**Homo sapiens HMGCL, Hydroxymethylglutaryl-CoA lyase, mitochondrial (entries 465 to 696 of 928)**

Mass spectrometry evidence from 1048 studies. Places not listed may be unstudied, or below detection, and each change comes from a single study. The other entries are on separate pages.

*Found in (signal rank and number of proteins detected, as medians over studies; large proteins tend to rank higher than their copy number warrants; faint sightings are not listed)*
Ewing sarcoma xenograft tumors (Homo sapiens with Mus musculus): no. 2500 of 5600 (1 study)
BxPC-3 cells: no. 2000 of 3400 (2 studies, 1900 to 2000)
HLE-B3 cells: no. 2300 of 4600 (1 study)
HEL92.1.7 cells: no. 2600 of 5800 (1 study)
A375 cells: no. 2700 of 6200 (7 studies, 1600 to 4900)
RC-K8 cells: no. 3000 of 7800 (1 study)
HFF-1 cells (Homo sapiens with Monkeypox virus): no. 1900 of 3000 (1 study)
MIA PaCa-2 cells: no. 2700 of 6100 (8 studies, middle half 1900 to 2800)
ovarian clear cell carcinoma cells: no. 2700 of 6100 (1 study)
neurons: no. 2600 of 5800 (1 study)
CD8+ T cell clones: no. 1800 of 2800 (1 study)
HepAD38 cells: no. 2300 of 4400 (1 study)
MDA-MB-231 cells: no. 2600 of 5500 (18 studies, middle half 1800 to 3300)
teratoma: no. 2000 of 3400 (1 study)
muscle-tendon tissue: no. 1900 of 3000 (1 study)
kidney endothelial cells: no. 3200 of 8500 (1 study)
Panc-1 cells: no. 2800 of 6600 (5 studies, 2400 to 3300)
Huh7 xenograft tumor (Homo sapiens with Mus musculus): no. 2300 of 4400 (1 study)
iPSC-derived myoblasts: no. 2600 of 5700 (1 study)
NCH82 cells: no. 1800 of 2600 (1 study)
Huh1 cells: no. 2700 of 5900 (2 studies, 2400 to 3000)
OKF6/TERT1 cells: no. 2300 of 4100 (1 study)
lymphoblastoid cells: no. 2100 of 3600 (2 studies, 1800 to 2400)
SNU-C5 cells (Homo sapiens with Escherichia coli): no. 3300 of 9100 (1 study)
pancreatic cancer cells: no. 2800 of 6300 (3 studies, 1200 to 3400)
cortical organoids: no. 2200 of 4100 (2 studies, 2100 to 2400)
pancreatic islets: no. 2400 of 4700 (3 studies, 1100 to 2500)
MEG-01 cells: no. 3000 of 7300 (2 studies, 2900 to 3100)
THP-1 macrophages (Homo sapiens with Vaccinia virus): no. 3000 of 7200 (1 study)
fibroblasts (Homo sapiens with Human betaherpesvirus 5): no. 2900 of 6900 (1 study)
OCI-AML2 cells: no. 2600 of 5200 (2 studies, 1800 to 3300)
double-positive cells: no. 2700 of 5800 (1 study)
GAMG cells: no. 2900 of 7000 (2 studies, 1900 to 4000)
olfactory bulb: no. 1800 of 2700 (1 study)
olfactory mucosa: no. 2000 of 3300 (1 study)
WM239A cells: no. 3000 of 7200 (1 study)
thymus: no. 2000 of 3100 (1 study)
SK-HEP-1 cells: no. 2100 of 3600 (1 study)
tear fluid: no. 2000 of 3200 (2 studies, 1900 to 2100)
H1792 cells: no. 1900 of 2900 (1 study)
CuFi-5 cells: no. 2200 of 3700 (1 study)
bone marrow stromal stem cells: no. 2200 of 3700 (1 study)
HBEC3-KT cells: no. 2400 of 4600 (1 study)
U937 cells: no. 2600 of 5400 (6 studies, 1000 to 3300)
HMEC-1 cells: no. 2100 of 3300 (1 study)
embryoid bodies: no. 3100 of 7200 (1 study)
fibroblasts: no. 2700 of 5700 (6 studies, 1600 to 4000)
Mono-Mac-6 cells: no. 2800 of 6000 (1 study)
HSC-6 cells: no. 2000 of 3200 (1 study)
OCI-AML3 cells: no. 2400 of 4300 (3 studies, 1300 to 2400)
A549 cells (Homo sapiens with Influenza A virus): no. 3300 of 8600 (3 studies, 2000 to 3500)
pleura: no. 2700 of 5500 (1 study)
sperm: no. 2600 of 5000 (4 studies, 1300 to 3100)
LPS141 cells: no. 2900 of 6600 (1 study)
dermal lymphatic endothelial cells: no. 2500 of 4600 (1 study)
EA.hy926 cells: no. 3200 of 7900 (2 studies, 2800 to 3600)
cholangiocytes: no. 3100 of 7500 (1 study)
high-grade glioma: no. 2500 of 4600 (1 study)
temporal lobe: no. 2200 of 3800 (1 study)
iPS cells: no. 3100 of 7100 (2 studies, 2700 to 3500)
soleus muscle: no. 2500 of 4700 (2 studies, 1100 to 4000)
stem cell-derived cerebral organoids: no. 2700 of 5600 (1 study)
brain endothelial cells: no. 3400 of 8500 (1 study)
hippocampus: no. 2500 of 4700 (2 studies, 1700 to 3400)
AGS cells: no. 2700 of 5300 (3 studies, 2200 to 3400)
OCI-Ly1 cells: no. 3300 of 7900 (1 study)
SNU-C5 cells: no. 3300 of 8000 (1 study)
PL-21 cells: no. 2800 of 5700 (1 study)
PeTa cells: no. 2300 of 3700 (1 study)
SK-N-SH cells (Homo sapiens with Severe acute respiratory syndrome coronavirus 2): no. 2500 of 4600 (1 study)
osteoblasts: no. 3100 of 7100 (1 study)
MM6 cells: no. 2900 of 5900 (1 study)
femoral artery: no. 2300 of 3600 (1 study)
U2OS cells: no. 3000 of 6500 (12 studies, middle half 2300 to 3300)
T cells: no. 2400 of 4000 (5 studies, 1500 to 3500)
blood neutrophils: no. 2400 of 3900 (6 studies, 830 to 2400)
intermediate monocytes: no. 2400 of 4100 (1 study)
RS4;11 cells: no. 2900 of 5800 (1 study)
ME-1 cells: no. 2900 of 5800 (1 study)
COR-L24 cells: no. 3500 of 8500 (1 study)
H4 cells: no. 2700 of 5100 (1 study)
cardiac fibroblasts: no. 2400 of 3900 (1 study)
fibroblasts (Homo sapiens with Murine respirovirus): no. 3300 of 7300 (1 study)
SW480 and SW620 cells: no. 2300 of 3700 (1 study)
iPSC-derived neurons: no. 3200 of 6800 (6 studies, 2400 to 3800)
cancer cell lines: no. 3200 of 6900 (2 studies, 2900 to 3400)
tumor pericytes: no. 2900 of 5600 (1 study)
ES-2 cells: no. 2700 of 4800 (1 study)
lung microvascular endothelial cells: no. 2600 of 4600 (1 study)
HUVEC-CS cells: no. 3000 of 5900 (1 study)
KG-1a cells: no. 3000 of 6000 (1 study)
LM2 cells: no. 3300 of 7100 (1 study)
brain: no. 2700 of 4900 (4 studies, 2400 to 3200)
HEK293 cells: no. 3300 of 7100 (27 studies, middle half 2700 to 4000)
MOLT-4 cells: no. 2900 of 5600 (2 studies, 2700 to 3100)
HT-1080 cells: no. 3500 of 8200 (3 studies, 2300 to 4600)
3D bone model: no. 2300 of 3300 (1 study)
PEER cells: no. 2300 of 3400 (1 study)
A549 cells: no. 3400 of 7300 (15 studies, middle half 2700 to 3800)
urothelial tumor cells: no. 2400 of 3700 (1 study)
brainstem: no. 2500 of 4000 (1 study)
K562 cells: no. 3100 of 6200 (17 studies, middle half 2100 to 3200)
exocrine pancreas parenchyma: no. 3000 of 5900 (1 study)
PSN1 cells: no. 3800 of 8900 (1 study)
HEK293T cells: no. 3200 of 6400 (24 studies, middle half 2400 to 4100)
hESC-derived organoids: no. 3400 of 7200 (1 study)
stem cell-derived islets: no. 2700 of 4700 (1 study)
embryonic stem cells: no. 3400 of 7200 (5 studies, 2700 to 4300)
vertebra: no. 3000 of 5700 (1 study)
iPSC-derived neuronal cells: no. 3500 of 7600 (1 study)
Ramos cells: no. 3000 of 5500 (4 studies, 2600 to 3700)
SW48 cells: no. 2400 of 3400 (1 study)
HMC3 cells: no. 3600 of 8100 (2 studies, 2200 to 5100)
perirhinal cortex: no. 2900 of 4900 (1 study)
pancreatic stroma: no. 3000 of 5300 (1 study)
N/TERT keratinocytes: no. 2800 of 4700 (1 study)
SIG-M5 cells: no. 3200 of 5800 (1 study)
HL-60 cells: no. 3100 of 5500 (2 studies, 2800 to 3400)
urothelial tumoroids: no. 2600 of 3800 (1 study)
skull: no. 3000 of 5100 (1 study)
BE(2)-C cells: no. 3600 of 7400 (1 study)
bronchial epithelial cells (Homo sapiens with Severe acute respiratory syndrome coronavirus 2): no. 3100 of 5400 (1 study)
bronchial epithelial cells (Homo sapiens with Severe acute respiratory syndrome-related coronavirus): no. 3100 of 5400 (1 study)
medulloblastoma: no. 3700 of 7700 (2 studies, 2800 to 4600)
stem cell-derived cardiomyocyte aggregates: no. 2700 of 4000 (1 study)
MKL-1 cells (Homo sapiens with Merkel cell polyomavirus): no. 2700 of 3900 (1 study)
SUM159PT cells: no. 3200 of 5500 (3 studies, 2300 to 3200)
SD-1 cells: no. 3200 of 5700 (1 study)
SK-MEL-239 cells: no. 2900 of 4700 (1 study)
NCI-H2030 cells: no. 3200 of 5600 (2 studies, 3200 to 3300)
TIG-3 cells: no. 3500 of 6700 (1 study)
A673 cells: no. 3400 of 5900 (2 studies, 2900 to 3800)
induced neurons: no. 3800 of 7600 (3 studies, 3500 to 4400)
entorhinal cortex: no. 3000 of 4800 (1 study)
HEK293A cells: no. 2900 of 4400 (1 study)
OCI-AML5 cells: no. 3400 of 5900 (1 study)
UT-7 cells: no. 3400 of 5900 (1 study)
vertebra bone marrow: no. 3300 of 5400 (1 study)
KBM-7 cells: no. 3900 of 7500 (1 study)
OV231 cells: no. 3800 of 7200 (1 study)
NCI-H1568 cells: no. 3800 of 7200 (1 study)
pelvis: no. 3300 of 5400 (1 study)
SKM-1 cells: no. 3500 of 6000 (1 study)
pelvis bone marrow: no. 3400 of 5500 (1 study)
bone marrow mesenchymal stem cells: no. 3400 of 5500 (2 studies, 1900 to 4900)
A549 cells (Homo sapiens with Simian adenovirus Y25 with Severe acute respiratory syndrome coronavirus 2): no. 3700 of 6400 (1 study)
EOL-1 cells: no. 3500 of 5900 (1 study)
A549 cells (Homo sapiens with Influenza B virus): no. 3400 of 5300 (1 study)
143B cells: no. 3100 of 4500 (1 study)
colon cancer cells: no. 3600 of 6100 (1 study)
SW1990 cells: no. 3900 of 7000 (1 study)
induced pluripotent stem cells: no. 4100 of 7600 (8 studies, middle half 3400 to 4900)
CA1 region of hippocampus: no. 3400 of 5300 (1 study)
hTERT RPE-1 cells: no. 4000 of 7100 (3 studies, 2600 to 4500)
DU145 cells: no. 3700 of 6200 (2 studies)
EGI-1 cells: no. 3700 of 5800 (1 study)
neural stem cells: no. 4400 of 8400 (2 studies, 4200 to 4600)
HAP1 cells: no. 4100 of 7100 (9 studies, middle half 3300 to 4300)
LX-2 cells: no. 4200 of 7300 (2 studies, 4000 to 4400)
Jurkat cells: no. 4000 of 6800 (9 studies, middle half 2900 to 4200)
NCI-H1975 cells: no. 4400 of 7900 (1 study)
HCCLM3 cells: no. 3800 of 5800 (1 study)
tonsil: no. 3500 of 5000 (1 study)
K029A cells: no. 4100 of 6600 (1 study)
JeKo-1 cells: no. 3800 of 5500 (1 study)
SK-N-BE(2) cells (Homo sapiens with Human alphaherpesvirus 3): no. 3800 of 5600 (1 study)
medulloblastoma tumor: no. 4700 of 8300 (1 study)
QBI-293 cells: no. 4300 of 7000 (1 study)
PEO1 cells: no. 4100 of 6300 (1 study)
hippocampal graft (Homo sapiens with Mus musculus): no. 4600 of 7600 (1 study)
PLB-985 cells: no. 4000 of 5900 (1 study)
T-REx-293 cells: no. 5000 of 8900 (1 study)
trophectoderm-like cells: no. 4900 of 8600 (1 study)
SET-2 cells: no. 4100 of 5900 (1 study)
1BR3-hTERT cells: no. 4600 of 7400 (1 study)
SK-MEL-2 cells: no. 4400 of 6600 (1 study)
osteosarcoma cells: no. 4600 of 7100 (1 study)

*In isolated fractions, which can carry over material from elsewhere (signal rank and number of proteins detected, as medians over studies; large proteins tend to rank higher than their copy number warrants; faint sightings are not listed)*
liver, low-speed pellet: no. 220 of 3600 (1 study)
liver, S9 fraction: no. 130 of 850 (1 study)
liver, RIPA-soluble fraction: no. 250 of 2200 (1 study)
liver, mitochondria: no. 120 of 480 (1 study)
fibroblasts, mitochondria: no. 320 of 2300 (1 study)
blood serum, depleted of abundant proteins: no. 240 of 1200 (1 study)
liver, RIPA-insoluble fraction: no. 350 of 1600 (1 study)
glomerulus, cellular fraction: no. 430 of 2300 (1 study)
HEK293T cells, SEC61b-positive ER membrane vesicles: no. 410 of 1700 (1 study)
U2OS cells, mitochondrial membranes: no. 600 of 3600 (1 study)
K562 cells, mitochondria soluble fraction: no. 480 of 2200 (1 study)
fibroblasts, mitochondria-enriched membranes: no. 580 of 3100 (1 study)
HepG2 cells, mitochondria: no. 450 of 1700 (1 study)
kidney tubulointerstitium, cellular fraction: no. 510 of 2000 (1 study)
N/TERT keratinocytes, cell surface: no. 670 of 2800 (1 study)
umbilical vein endothelial cells, mitochondria (Homo sapiens with Acinetobacter baumannii): no. 680 of 2600 (1 study)
HEK293F cells, microsomes: no. 810 of 3500 (1 study)
HEK293 cells, mitochondria: no. 790 of 3000 (2 studies, 360 to 1200)
retinal pigment epithelium, mitochondria-enriched fraction: no. 950 of 4100 (1 study)
induced pluripotent stem cells, mitochondria-enriched membranes: no. 860 of 3300 (1 study)
IMR-90 cells, soluble fraction: no. 1300 of 7100 (1 study)
HEK293T cells, mitochondria: no. 810 of 2800 (1 study)
umbilical vein endothelial cells, mitochondria: no. 830 of 2900 (1 study)
metastatic melanoma tissue, extracellular vesicles: no. 1200 of 6000 (1 study)
engineered vascular tissue, ECM-enriched extract (guanidine): no. 1400 of 7800 (1 study)
IMR-90 cells, insoluble fraction: no. 1400 of 7300 (1 study)
engineered vascular tissue, soluble extract: no. 1500 of 8100 (1 study)
U2OS cells, mitochondria-enriched membranes: no. 1100 of 3900 (1 study)
liver, microsomes: no. 1100 of 3800 (1 study)
LAPC-4 cells, extracellular vesicles: no. 1400 of 5600 (1 study)
MDA-MB-231 cells, membranes: no. 1300 of 4300 (1 study)
HCT116 cells, nucleus: no. 1400 of 4700 (1 study)
fibroblasts, organelles: no. 1700 of 6700 (1 study)
glioblastoma cells, mitochondria-associated membranes: no. 1800 of 7500 (1 study)
foreskin fibroblasts, cytoplasm: no. 1800 of 5900 (1 study)
fibroblasts, organelles (Homo sapiens with Murine respirovirus): no. 1900 of 6700 (1 study)

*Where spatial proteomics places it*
mitochondrion: NCI-H1975 cells, NCI-H2009 cells, Flp-In 293 cells, MRC-5 cells, fibroblasts, U2OS cells, liver, HEK293 cells, SGBS adipocytes, THP-1 cells, A549 cells

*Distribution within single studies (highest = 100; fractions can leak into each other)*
HCC70 cells 100, MCF7 cells 73, HCC1937 cells 55, LCC2 cells 49, down to SK-BR-3 cells 34
HCC1419 cells 100, T47D cells 72, MCF7 cells 71, HCC1143 cells 59, down to BT-20 cells 40
HCC1937 cells 100, SUM185PE cells 71, MDA-MB-231 cells 68, HCC2157 cells 66, down to MDA-MB-453 cells 38
hepatocytes 100, Kupffer cells 16, hepatic stellate cells 3, liver sinusoidal endothelial cells 1
foreskin fibroblasts 100, embryoid bodies 48, induced pluripotent stem cells 33
foreskin fibroblasts 100, embryoid bodies 64, embryonic stem cells 41
foreskin fibroblasts 100, embryoid bodies 72, embryonic stem cells 31
MM1 cells 100, MOLM-13 cells 98, OCI-AML3 cells 60, KG-1 cells 60, down to NB4 cells 13
G-361 cells 100, SK-MEL-3 cells 75, RPMI-7951 cells 73, SH-4 cells 57, down to SK-MEL-1 cells 33
Kasumi-10 cells 100, COG-LL-355h cells 81, TALL-104 cells 75, MHH-CALL-4 cells 73, down to Jurkat cells 24
KYSE-270 cells 100, SU.86.86 cells 86, TT cells 46, COR-L24 cells 27
foreskin fibroblasts 100, 2102Ep cells 36, embryonic stem cells 17
fractions of trophectoderm stem cells: nanovesicles 100, whole 41
RPE1 cells 100, HCT116 cells 75, U2OS cells 75, HEK293T cells 55
HuH-6 cells 100, HepG2 cells 76, SNU-387 cells 74, PLC/PRF/5 cells 71, down to PH5CH hepatocytes 22
MCF7 cells 100, A431 cells 71, LPS141 cells 70, K562 cells 70, down to SK-MEL-147 cells 8
AsPC-1 cells 100, MIA PaCa-2 cells 86, HPAC cells 85, Panc 10.05 cells 76, down to SW1990 cells 27
Huh-6 cells 100, HepG2 cells 76, SNU-387 cells 73, PLC/PRF/5 cells 70, down to PH5CH cells 21